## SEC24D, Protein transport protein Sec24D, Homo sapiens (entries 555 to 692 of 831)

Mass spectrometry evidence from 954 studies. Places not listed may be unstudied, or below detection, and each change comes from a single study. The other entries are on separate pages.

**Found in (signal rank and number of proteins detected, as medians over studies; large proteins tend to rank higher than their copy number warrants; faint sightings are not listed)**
- QBI-293 cells [no. 3700 of 7000 (1 study)]
- peripheral blood AML blasts [no. 3400 of 5500 (1 study)]
- 293T cells [no. 4000 of 7600 (1 study)]
- VCaP cells [no. 3900 of 7100 (1 study)]
- Flp-In 293 cells [no. 4000 of 7700 (1 study)]
- OECM-1 cells [no. 3700 of 6700 (1 study)]
- A549 cells (Homo sapiens with Human adenovirus C serotype 5) [no. 3500 of 5600 (1 study)]
- 293T cells (Homo sapiens with Severe acute respiratory syndrome coronavirus 2) [no. 4000 of 7600 (1 study)]
- HPAF-II cells [no. 3300 of 4900 (1 study)]
- kidney [no. 3400 of 5400 (2 studies, 3000 to 3900)]
- Capan-2 cells [no. 3300 of 4900 (1 study)]
- low-grade serous ovarian carcinoma cell lines [no. 3500 of 5500 (1 study)]
- vertebra [no. 3500 of 5700 (1 study)]
- kidney cortex [no. 3700 of 6200 (1 study)]
- HAP1 cells [no. 4000 of 7100 (10 studies, middle half 3300 to 4200)]
- organotypic epidermis [no. 3900 of 6700 (1 study)]
- KYSE-270 cells [no. 4300 of 8300 (1 study)]
- double-positive cells [no. 3600 of 5800 (1 study)]
- pelvis [no. 3500 of 5400 (1 study)]
- colon organoids [no. 4100 of 7500 (1 study)]
- SW480 cells [no. 4200 of 7400 (6 studies, 2200 to 4700)]
- HEK293 Flp-In cells [no. 4500 of 8400 (1 study)]
- neurons [no. 3700 of 5800 (1 study)]
- interventricular septum [no. 3600 of 5400 (1 study)]
- SW620 cells [no. 4100 of 6800 (3 studies, 4000 to 4700)]
- mobilized peripheral blood CD34+ cells [no. 4500 of 8300 (1 study)]
- right atrium [no. 3600 of 5200 (1 study)]
- iPSC-derived neural cells [no. 4500 of 8300 (1 study)]
- adrenal gland [no. 4100 of 6900 (2 studies, 4000 to 4300)]
- prefrontal cortex [no. 4700 of 8500 (1 study)]
- colorectal cancer organoids [no. 4100 of 6300 (2 studies, 4000 to 4100)]
- skin tumor [no. 4200 of 6500 (1 study)]
- Flp-In T-REx 293 cells [no. 4800 of 8300 (1 study)]
- Calu-3 cells [no. 4500 of 7400 (2 studies, 3900 to 5200)]
- EGI-1 cells [no. 4000 of 5800 (1 study)]
- KG-1 cells [no. 4100 of 6000 (1 study)]
- T-REx-293 cells [no. 5000 of 8900 (1 study)]
- cortical organoids [no. 4200 of 6100 (1 study)]
- SK-MEL-2 cells [no. 4300 of 6600 (1 study)]
- OV231 cells [no. 4600 of 7200 (1 study)]
- neural progenitor cells [no. 4700 of 7300 (3 studies, 3200 to 5100)]
- skin organoid epidermis [no. 4700 of 7100 (1 study)]
- retinal pigment epithelium [no. 4700 of 7100 (1 study)]
- iPSC-derived neuronal cells [no. 4900 of 7600 (1 study)]

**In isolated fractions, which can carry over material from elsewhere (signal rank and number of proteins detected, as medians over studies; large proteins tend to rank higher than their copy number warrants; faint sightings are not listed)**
- PC-3 cells, extracellular vesicles [no. 160 of 3600 (1 study)]
- LNCaP cells, extracellular vesicles [no. 180 of 3800 (1 study)]
- fibroblasts, organelles (Homo sapiens with Murine respirovirus) [no. 310 of 6700 (1 study)]
- fibroblasts, organelles [no. 330 of 6700 (1 study)]
- fibroblasts, cytosol [no. 480 of 6100 (1 study)]
- fibroblasts, cytosol (Homo sapiens with Murine respirovirus) [no. 510 of 5900 (1 study)]
- IMR-90 cells, insoluble fraction [no. 580 of 7300 (1 study)]
- engineered vascular tissue, ECM-enriched extract (guanidine) [no. 710 of 7800 (1 study)]
- engineered vascular tissue, soluble extract [no. 730 of 8100 (1 study)]
- IMR-90 cells, soluble fraction [no. 830 of 7100 (1 study)]
- pancreatic stellate cells, culture medium [no. 510 of 2100 (1 study)]
- liver, microsomes [no. 700 of 3800 (1 study)]
- HUVEC, culture medium [no. 710 of 3100 (1 study)]
- fibroblasts, nucleus (Homo sapiens with Murine respirovirus) [no. 1000 of 6600 (1 study)]
- ASC52telo cells, extracellular vesicles [no. 780 of 3700 (1 study)]
- fibroblasts, nucleus [no. 1100 of 6600 (1 study)]
- foreskin fibroblasts, cytoplasm [no. 1000 of 5900 (1 study)]
- RPE1 cells, chromatin [no. 940 of 4600 (1 study)]
- rhabdomyosarcoma cells, membranes [no. 940 of 4500 (1 study)]
- Huh7 cells, cytoplasm [no. 1200 of 5700 (1 study)]

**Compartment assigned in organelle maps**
- cytoplasm [MRC-5 cells, fibroblasts]
- cytosol, including cytoskeleton [HCC827 cells, MCF7 cells, NCI-H322 cells]

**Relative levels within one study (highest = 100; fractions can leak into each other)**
- thyroid cancer cells 100, kidney cancer cell lines 70, pleura cancer cell lines 65, soft tissue cancer cell lines 60, down to biliary tract cancer cell lines 20
- SK-BR-3 cells 100, HCC70 cells 81, BT-549 cells 75, HCC1187 cells 74, down to HCC1937 cells 45
- HCC1419 cells 100, MDA-MB-157 cells 62, MCF7 cells 47, BT-20 cells 45, down to HCC1143 cells 30
- SUM185PE cells 100, MDA-MB-231 cells 58, MDA-MB-453 cells 55, BT-549 cells 52, down to HCC1599 cells 25
- hepatic stellate cells 100, hepatocytes 98, liver sinusoidal endothelial cells 64, Kupffer cells 14
- foreskin fibroblasts 100, induced pluripotent stem cells 36, embryoid bodies 30
- foreskin fibroblasts 100, embryonic stem cells 46, embryoid bodies 31
- foreskin fibroblasts 100, embryonic stem cells 51, embryoid bodies 46
- PL-21 cells 100, Mono-Mac-6 cells 85, OCI-AML3 cells 81, MOLM-13 cells 81, down to KG-1 cells 9
- RPMI-7951 cells 100, G-361 cells 56, A375 cells 29, SK-MEL-3 cells 28, down to SK-MEL-1 cells 10
- TT cells 100, SU.86.86 cells 80, KYSE-270 cells 28
- foreskin fibroblasts 100, 2102Ep cells 24, embryonic stem cells 19
- iPSC-derived endothelial cells 100, HUVEC 77, induced pluripotent stem cells 16
- SK-N-AS cells 100, CAL-33 cells 15, Jurkat cells 14, HEK293T cells 13
- RPE1 cells 100, U2OS cells 26, HEK293T cells 24, HCT116 cells 23
- SNU-387 cells 100, PLC/PRF/5 cells 89, Huh7 cells 88, SNU-182 cells 85, down to HLE cells 18
- NCI-H1975 cells 100, LPS141 cells 90, SK-MEL-147 cells 59, NCI-H2030 cells 56, down to SK-MEL-2 cells 24
- cancer-associated fibroblasts culture medium 100, pancreatic cancer cell lines culture medium 76, lung cancer cell lines culture medium 67, colorectal cancer cell lines culture medium 55
- SW1990 cells 100, AsPC-1 cells 30, PANC-1 cells 20, HPAC cells 20, down to Panc 10.05 cells 8
- LNCaP cells 100, GAMG cells 88, MCF7 cells 86, HepG2 cells 65, down to U2OS cells 8
- SNU-387 cells 100, PLC/PRF/5 cells 88, Huh7 cells 88, SNU-182 cells 84, down to HLE cells 18
- KURAMOCHI cells 100, SK-OV-3 cells 49, IGROV1 cells 48, OVSAHO cells 43, down to NIH:OVCAR-3 cells 14
- fractions of neural stem cells: cytosol 100, whole 87, nucleus 32
- fractions of MDA-MB-231 cells: small extracellular vesicles 100, blebbisomes 53, motile vesicles 41, large extracellular vesicles 40

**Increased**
- IFN-beta deltaS13 10x vs mock, in human A549 lung epithelial cells carrying an ISG15-promoter Renilla reporter (AIR cells): 1.5-fold (n=3)
- doxycycline-induced EWSR1-FLI1 knockdown vs untreated, in human A673 Ewing sarcoma cells with doxycycline-inducible EWSR1-FLI1 shRNA: 2.5-fold (n=3)
- EBV infection (2 days) vs uninfected, in primary B cells isolated from human peripheral blood and cultured: 1.5-fold (n=3)
- EBV infection (4 days) vs uninfected, in primary B cells isolated from human peripheral blood and cultured: 2.2-fold (n=3)
- EBV infection (7 days) vs uninfected, in primary B cells isolated from human peripheral blood and cultured: 2.8-fold (n=3)
- EBV infection (14 days) vs uninfected, in primary B cells isolated from human peripheral blood and cultured: 3.9-fold (n=3)
- EBV infection (28 days) vs uninfected, in primary B cells isolated from human peripheral blood and cultured: 4.9-fold (n=3)
- triple-negative breast tumor vs matched adjacent non-tumor tissue, in surgically resected breast tissue from patients with triple-negative breast cancer: 2.4-fold (n=9)
- 20 µM E2 vs untreated, in human BT474 breast cancer cells: 1.6-fold (n=4)
- RS-35d (20 µM, 24 h) vs DMSO vehicle, in human BxPC-3 pancreatic ductal adenocarcinoma cells: 2.2-fold (n=3)
- development group (neonates and infants) vs children and adults, in brain microvessels isolated from post-mortem human cortex: 2.4-fold (n=10)
- inflamed Crohn's disease vs non-IBD control, in colon mucosa from surgical resections of humans: 1.8-fold (n=8)
- differentiated cells vs stem cells, in differentiated epithelial cells of human colon organoids grown in vitro vs stem cells of human colon organoids grown in vitro: 1.8-fold (n=3)
- goblet cells vs stem cells, in goblet cells of human colon organoids grown in vitro vs stem cells of human colon organoids grown in vitro: 1.7-fold (n=3)
- covalent PIN1 inhibitor CL41 vs DMSO, in cultured human cells: 1.4-fold (n=2)
- covalent PIN1 inhibitor CL71 vs DMSO, in cultured human cells: 1.4-fold (n=2)
- cysteine vs untreated, in human cultured cells: 1.5-fold (n=3)
- doxycycline-induced EWSR1-FLI1 knockdown vs untreated, in human EW-1 Ewing sarcoma cells with doxycycline-inducible EWSR1-FLI1 shRNA: 1.6-fold (n=3)
- doxycycline-induced EWSR1-FLI1 knockdown vs untreated, in human EW-22 Ewing sarcoma cells with doxycycline-inducible EWSR1-FLI1 shRNA: 1.5-fold (n=3)
- YRDC knockdown vs control knockdown, both in high threonine medium, in human GSC456 glioblastoma stem cells: 1.3-fold (n=4)
- IFNα2a vs untreated, in USP18 knockout, in human HAP1 cells: quantified only in KO + IFN (n=3)
- auxin-induced UPF1 depletion (24 h) vs DMSO, in human HCT116 cells with auxin-inducible degron-tagged UPF1: 1.8-fold (n=4)
- E326K GCase overexpression vs empty vector, in human Flp-In T-REx HEK293 cells inducibly expressing V5-FLAG-tagged GCase or empty vector: 1.3-fold (n=2)
- COX6B1 knockout vs wild type, in human HEK293 cells: 1.8-fold (n=3)
- ATP5F1B knockout vs wild type, in human HEK293 cells: 1.6-fold (n=3)
- SDHA knockout vs control, in human HEK293 cells: 1.6-fold (n=3)
- chronic heat stress 39 °C for 4 days vs 37 °C, Hsp90α knockout, in human HEK293T cells: 1.6-fold (n=3)
- chronic heat stress 39 °C for 4 days vs 37 °C, Hsp90β knockout, in human HEK293T cells: 1.6-fold (n=3)
- DMAC1 knockout vs wild type, in human HEK293T cells: 1.8-fold (n=3)
- 14 days on 2D polystyrene vs day 0, in CD34-positive hematopoietic stem cells from mobilized peripheral blood of healthy donors, expanded in vitro: 1.5-fold (n=4)
- 14 days on 3D PDMS scaffolds vs day 0, in CD34-positive hematopoietic stem cells from mobilized peripheral blood of healthy donors, expanded in vitro: 1.6-fold (n=4)
- day 12 of hepatogenic differentiation vs day 0 undifferentiated, in human induced pluripotent stem cells undergoing hepatogenic differentiation: 1.9-fold (n=4)
- day 12 of HC3X differentiation vs day 0 undifferentiated, in human induced pluripotent stem cells undergoing hepatogenic differentiation: 1.7-fold (n=4)
- day 20 of HC3X differentiation vs day 0 undifferentiated, in human induced pluripotent stem cells undergoing hepatogenic differentiation: 1.6-fold (n=4)
- TNFα and IL-1β stimulation (14 days) vs unstimulated, in small extracellular vesicles from the supernatant of human iPSC-derived astrocytes: 2-fold (n=5)
- iPSC-derived endothelial cells (day 21) vs undifferentiated iPSCs, in human iPSC-derived endothelial cells vs human induced pluripotent stem cells: 5.4-fold (n=3)
- day 17 of differentiation vs day 0, in human induced pluripotent stem cells differentiated into keratinocytes in culture: 2.3-fold (n=5)
- day 13 of differentiation vs day 0 iPSCs, in human Ff-I01 iPSCs differentiated into hepatocyte-like cells in 2D culture: 1.4-fold (n=3)
- day 21 of differentiation vs day 0 iPSCs, in human Ff-I01 iPSCs differentiated into hepatocyte-like cells in 2D culture: 2-fold (n=3)
- basal-out suspension culture vs Matrigel culture, both in differentiation medium for 6 days, in human jejunal enteroids derived from adult stem cells: 2-fold (n=4)
- apical-out suspension culture vs Matrigel culture, both in differentiation medium for 6 days, in human jejunal enteroids derived from adult stem cells: 3-fold (n=4)
- CTL019 CAR-T cells (3 days) vs no CAR-T cells, non-targeting control, in human JeKo-1 mantle cell lymphoma cells with CRISPR activation: 1.8-fold (n=3)
- pitavastatin (24 h) vs DMSO, in BRAF-inhibitor resistant cells, in human K029A melanoma cells: 1.3-fold (n=3)
- chronic BRAF-inhibitor resistant vs parental, both DMSO-treated, in human K029A melanoma cells: 1.9-fold (n=3)
- pitavastatin (24 h) vs DMSO, in LacZ-expressing cells, in chronically BRAF-inhibitor adapted human K029A melanoma cells: 1.3-fold (n=3)
- PMA vs untreated, in SNORD127-inactivated cells, in human K562 cells with SNORD127 gene inactivated: 2.2-fold (n=3)
- PMA vs untreated, in SNORD98-inactivated cells, in human K562 cells with SNORD98 gene inactivated: 2.1-fold (n=4)
- PMA vs untreated, in SNORD91A-inactivated cells, in human K562 cells with SNORD91A gene inactivated: 2.4-fold (n=4)